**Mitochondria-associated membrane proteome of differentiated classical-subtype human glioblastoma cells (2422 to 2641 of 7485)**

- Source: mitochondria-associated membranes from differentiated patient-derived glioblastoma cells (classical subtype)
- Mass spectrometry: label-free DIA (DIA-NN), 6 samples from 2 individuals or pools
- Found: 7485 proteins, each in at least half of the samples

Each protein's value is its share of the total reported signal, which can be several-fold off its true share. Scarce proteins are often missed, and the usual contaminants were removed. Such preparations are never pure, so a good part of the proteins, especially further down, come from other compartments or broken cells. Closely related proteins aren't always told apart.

Rank	Gene	Accession	Abundance (ppm)	Found in
2422	SRFBP1	Q8NEF9	39	6/6
2423	MTPAP	Q9NVV4	39	6/6
2424	TMA16	Q96EY4	39	6/6
2425	FDX1	P10109	39	6/6
2426	SHOC2	Q9UQ13	39	6/6
2427	ARPC1A	Q92747	38	6/6
2428	NID1	P14543	38	6/6
2429	AKAP8	O43823	38	6/6
2430	SKIC3	Q6PGP7	38	6/6
2431	ANKRD11	Q6UB99	38	5/6
2432	SELENOI	Q9C0D9	38	6/6
2433	MRPS6	P82932	38	6/6
2434	NDUFC2	O95298	38	6/6
2435	MSH6	P52701	38	6/6
2436	FIBCD1	Q8N539	38	6/6
2437	GALNT10	Q86SR1	38	6/6
2438	PTPRK	Q15262	38	6/6
2439	POLR1E	Q9GZS1	38	6/6
2440	NEDD8	Q15843	38	6/6
2441	RRP1	P56182	38	6/6
2442	RSF1	Q96T23	38	6/6
2443	KCT2	Q8NC54	38	6/6
2444	ARMCX1	Q9P291	38	6/6
2445	IL1RAP	Q9NPH3	38	6/6
2446	ITPRID2	P28290	38	6/6
2447	KIF23	Q02241	38	6/6
2448	HLA-E	P13747	38	6/6
2449	RUFY1	Q96T51	38	6/6
2450	FAM98B	Q52LJ0	38	6/6
2451	MAPK1	P28482	38	6/6
2452	RACGAP1	Q9H0H5	38	6/6
2453	CHERP	Q8IWX8	38	6/6
2454	SYTL5	Q8TDW5	38	6/6
2455	GNA12	Q03113	38	6/6
2456	CAV2	P51636	38	6/6
2457	UPF3B	Q9BZI7	38	6/6
2458	AGPAT3	Q9NRZ7	38	6/6
2459	GCSH	P23434	38	6/6
2460	MRPS33	Q9Y291	38	6/6
2461	TBL3	Q12788	38	6/6
2462	MRM3	Q9HC36	38	6/6
2463	PPP1R12C	Q9BZL4	38	6/6
2464	BSCL2	Q96G97	38	6/6
2465	GMEB2	Q9UKD1	38	6/6
2466	LUC7L2	Q9Y383	38	6/6
2467	JAM3	Q9BX67	38	6/6
2468	PSMC1	P62191	38	6/6
2469	RABGAP1	Q9Y3P9	37	6/6
2470	PLEKHG1	Q9ULL1	37	5/6
2471	PTPRA	P18433	37	6/6
2472	UBIAD1	Q9Y5Z9	37	6/6
2473	ORMDL3	Q8N138	37	6/6
2474	MRPL28	Q13084	37	6/6
2475	PITPNM2	Q9BZ72	37	6/6
2476	MRPL45	Q9BRJ2	37	6/6
2477	DPYSL2	Q16555	37	6/6
2478	MPHOSPH10	O00566	37	6/6
2479	TEAD1	P28347	37	6/6
2480	AFF4	Q9UHB7	37	6/6
2481	MAPK14	Q16539	37	6/6
2482	ROBO1	Q9Y6N7	37	6/6
2483	NUP50	Q9UKX7	37	6/6
2484	VASN	Q6EMK4	37	4/6
2485	BAG6	P46379	37	6/6
2486	UNG	P13051	37	6/6
2487	NAXE	Q8NCW5	37	6/6
2488	SUCO	Q9UBS9	37	6/6
2489	TCF25	Q9BQ70	37	6/6
2490	EIF4B	P23588	37	6/6
2491	MUL1	Q969V5	37	6/6
2492	RABGEF1	Q9UJ41	37	6/6
2493	PSMA7	O14818	37	6/6
2494	DDAH2	O95865	37	6/6
2495	MDC1	Q14676	37	6/6
2496	RSPRY1	Q96DX4	37	6/6
2497	CUL1	Q13616	37	6/6
2498	ARHGEF18	Q6ZSZ5	37	6/6
2499	GDAP1	Q8TB36	37	6/6
2500	C4A	P0C0L4	37	6/6
2501	RIPK1	Q13546	37	6/6
2502	SUB1	P53999	37	6/6
2503	FZD2	Q14332	37	6/6
2504	SEC24A	O95486	37	6/6
2505	MAP2	P11137	37	6/6
2506	DHRS1	Q96LJ7	37	6/6
2507	PLAU	P00749	37	6/6
2508	WDR36	Q8NI36	37	6/6
2509	PSMA5	P28066	37	6/6
2510	MFSD10	Q14728	37	6/6
2511	SLC25A32	Q9H2D1	37	6/6
2512	DIS3	Q9Y2L1	37	6/6
2513	MRPL47	Q9HD33	37	6/6
2514	RBM8A	Q9Y5S9	37	6/6
2515	FMNL2	Q96PY5	37	6/6
2516	CTDSPL2	Q05D32	37	6/6
2517	UBASH3B	Q8TF42	37	6/6
2518	SCFD1	Q8WVM8	37	6/6
2519	TMEM38B	Q9NVV0	36	6/6
2520	GEMIN5	Q8TEQ6	36	6/6
2521	ARRDC1	Q8N5I2	36	6/6
2522	PDZRN3	Q9UPQ7	36	5/6
2523	TFB1M	Q8WVM0	36	6/6
2524	PDCD6	O75340	36	6/6
2525	UBE2G2	P60604	36	6/6
2526	TMF1	P82094	36	6/6
2527	LIPA	P38571	36	6/6
2528	ITCH	Q96J02	36	6/6
2529	SLC12A9	Q9BXP2	36	6/6
2530	ATP6V0D2	Q8N8Y2	36	5/6
2531	ARMCX2	Q7L311	36	6/6
2532	PES1	O00541	36	6/6
2533	USP9X	Q93008	36	6/6
2534	EIF6	P56537	36	6/6
2535	ATM	Q13315	36	6/6
2536	HACL1	Q9UJ83	36	6/6
2537	LDLR	P01130	36	6/6
2538	CCDC124	Q96CT7	36	6/6
2539	TGOLN2	O43493	36	6/6
2540	PDE12	Q6L8Q7	36	6/6
2541	MTMR10	Q9NXD2	36	6/6
2542	CNBP	P62633	36	6/6
2543	GRN	P28799	36	6/6
2544	SPCS1	Q9Y6A9	36	6/6
2545	MCCC1	Q96RQ3	36	6/6
2546	TMEM256	Q8N2U0	36	6/6
2547	NMT1	P30419	36	6/6
2548	ARHGEF2	Q92974	36	6/6
2549	UXS1	Q8NBZ7	36	6/6
2550	MRPL27	Q9P0M9	36	6/6
2551	PHF1	O43189	36	6/6
2552	ITPRIP	Q8IWB1	35	6/6
2553	NDUFB3	O43676	35	6/6
2554	CRNKL1	Q9BZJ0	35	6/6
2555	KANK1	Q14678	35	6/6
2556	PRPF31	Q8WWY3	35	6/6
2557	TARS2	Q9BW92	35	6/6
2558	SRSF6	Q13247	35	6/6
2559	TBC1D9B	Q66K14	35	6/6
2560	PIP4P1	Q86T03	35	6/6
2561	RHOBTB3	O94955	35	6/6
2562	CTR9	Q6PD62	35	6/6
2563	NDUFA2	O43678	35	6/6
2564	SNX3	O60493	35	6/6
2565	TRIM4	Q9C037	35	6/6
2566	ALPL	P05186	35	3/6
2567	ITM2B	Q9Y287	35	6/6
2568	ACSF3	Q4G176	35	6/6
2569	OCRL	Q01968	35	6/6
2570	EARS2	Q5JPH6	35	6/6
2571	TYK2	P29597	35	6/6
2572	NRG1	Q02297	35	6/6
2573	MTARC2	Q969Z3	35	6/6
2574	ALDOC	P09972	35	6/6
2575	LONP2	Q86WA8	35	6/6
2576	POLR1B	Q9H9Y6	35	6/6
2577	RBM22	Q9NW64	35	6/6
2578	G6PC3	Q9BUM1	35	6/6
2579	SRRM1	Q8IYB3	35	5/6
2580	KCNMA1	Q12791	35	6/6
2581	ZNF22	P17026	35	6/6
2582	NCAPH	Q15003	35	6/6
2583	BCKDHB	P21953	35	6/6
2584	ZNF384	Q8TF68	35	6/6
2585	CDH4	P55283	35	3/6
2586	ARL1	P40616	35	6/6
2587	ATP6V1C1	P21283	35	6/6
2588	NDRG3	Q9UGV2	35	6/6
2589	RAB9A	P51151	35	6/6
2590	POMK	Q9H5K3	35	6/6
2591	PFKP	Q01813	35	6/6
2592	RB1	P06400	35	6/6
2593	UBE2J1	Q9Y385	35	6/6
2594	SFT2D2	O95562	35	6/6
2595	AGPAT4	Q9NRZ5	35	6/6
2596	CXADR	P78310	35	6/6
2597	OAS3	Q9Y6K5	35	6/6
2598	BST2	Q10589	35	6/6
2599	NQO1	P15559	35	6/6
2600	TMEM14C	Q9P0S9	35	6/6
2601	PCYT1A	P49585	35	6/6
2602	FMNL3	Q8IVF7	34	6/6
2603	TRPS1	Q9UHF7	34	6/6
2604	INTS2	Q9H0H0	34	6/6
2605	RAB34	Q9BZG1	34	6/6
2606	CIRBP	Q14011	34	6/6
2607	POLR2A	P24928	34	6/6
2608	PDXDC1	Q6P996	34	6/6
2609	ALG11	Q2TAA5	34	6/6
2610	BAZ1A	Q9NRL2	34	6/6
2611	BNIP1	Q12981	34	6/6
2612	SPATS2L	Q9NUQ6	34	6/6
2613	TRABD	Q9H4I3	34	6/6
2614	CCNB1	P14635	34	6/6
2615	CD46	P15529	34	6/6
2616	LRRC47	Q8N1G4	34	6/6
2617	ALG6	Q9Y672	34	6/6
2618	LANCL1	O43813	34	6/6
2619	STK11IP	Q8N1F8	34	6/6
2620	B4GALT2	O60909	34	6/6
2621	TAMM41	Q96BW9	34	6/6
2622	TSPAN9	O75954	34	6/6
2623	AGPAT2	O15120	34	6/6
2624	FGF2	P09038	34	6/6
2625	WBP11	Q9Y2W2	34	6/6
2626	ITFG1	Q8TB96	34	6/6
2627	DSG2	Q14126	34	3/6
2628	INTS1	Q8N201	34	6/6
2629	SCARB1	Q8WTV0	34	6/6
2630	MRPL3	P09001	34	6/6
2631	ITSN1	Q15811	34	6/6
2632	DHX36	Q9H2U1	34	6/6
2633	MYO5A	Q9Y4I1	34	6/6
2634	ATPAF1	Q5TC12	34	6/6
2635	SCD5	Q86SK9	34	6/6
2636	C2CD2	Q9Y426	34	6/6
2637	NT5C3A	Q9H0P0	34	6/6
2638	MICB	Q29980	34	6/6
2639	ARF6	P62330	34	6/6
2640	COL14A1	Q05707	34	6/6
2641	RAB3B	P20337	33	5/6